## Itga5 – Integrin subunit alpha 5, Rattus norvegicus

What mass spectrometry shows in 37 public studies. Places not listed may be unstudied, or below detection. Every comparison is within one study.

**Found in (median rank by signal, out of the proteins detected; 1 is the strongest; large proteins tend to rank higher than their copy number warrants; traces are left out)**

biotube graft — no. 270 of 1600 (1 study)
cardiomyocyte-neuron co-culture — no. 460 of 2500 (1 study)
atrial cardiomyocytes — no. 640 of 4400 (1 study)
cardiomyocytes — no. 760 of 4000 (3 studies, 490 to 800)
bone marrow mesenchymal stromal cells — no. 1100 of 7300 (1 study)
colon — no. 620 of 1800 (1 study)
primitive heart tube — no. 1300 of 7100 (1 study)
astrocytes — no. 1000 of 3700 (1 study)
cardiac fibroblasts — no. 920 of 2800 (1 study)
R28 cells — no. 1500 of 4200 (1 study)
left atrium — no. 1900 of 5600 (1 study)
lung — no. 2300 of 7600 (2 studies, 2000 to 2500)
right atrium — no. 2000 of 5700 (1 study)
heart — no. 1800 of 4600 (3 studies, 1700 to 2000)
left ventricle — no. 2000 of 5400 (1 study)
heart primordium — no. 2300 of 7200 (1 study)
Sertoli cells — no. 1900 of 4400 (1 study)
right ventricle — no. 2100 of 5300 (1 study)
NR8383 cells — no. 2300 of 6000 (1 study)
RCS cells — no. 1800 of 3400 (1 study)
heart left ventricle — no. 1800 of 3300 (4 studies, 1300 to 2100)
liver — no. 2000 of 3900 (4 studies, 750 to 2200)
prostate — no. 2200 of 3900 (1 study)
skeletal muscle — no. 2200 of 3400 (1 study)
glomerulus — no. 3000 of 6200 (1 study)
neurointermediate lobe of pituitary — no. 4600 of 7400 (2 studies, 4400 to 4900)
spinal cord — no. 4900 of 7100 (1 study)

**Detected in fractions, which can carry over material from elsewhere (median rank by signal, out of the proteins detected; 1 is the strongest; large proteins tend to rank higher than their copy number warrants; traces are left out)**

L6 myoblasts, membranes — no. 220 of 6200 (1 study)
cardiomyocytes, membranes and myofilaments — no. 320 of 1500 (1 study)
right ventricle, mitochondria — no. 470 of 2500 (1 study)

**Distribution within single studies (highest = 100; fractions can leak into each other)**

lung 100, skeletal muscle 73, kidney 26, testis 11
microvascular fragment spheroids 100, angiotumoroids 57, tumor cell spheroids 45

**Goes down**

angiotumoroids of primary rat breast tumor cells co-cultured with adipose-derived microvascular fragments in low-attachment culture vs spheroids of rat adipose-derived microvascular fragments grown in low-attachment culture | angiotumoroid (tumor cells plus microvascular fragments) vs microvascular fragment spheroid | 1.7-fold (n=4)
membrane-enriched fraction of rat L6 myoblast cell line differentiated into myotubes | 3 days of differentiation vs undifferentiated myoblasts | 1.6-fold (n=3)
membrane-enriched fraction of rat L6 myoblast cell line differentiated into myotubes | 7-day myotubes vs undifferentiated myoblasts | 1.7-fold (n=3)

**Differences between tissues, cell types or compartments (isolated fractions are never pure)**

Rattus norvegicus | tubules vs glomeruli, after ex vivo perifusion | 4.7-fold lower (n=3)
Rattus norvegicus | lung vs kidney | 3.6-fold higher (n=4)
Rattus norvegicus | leg muscle vs kidney | 3.1-fold higher (n=4)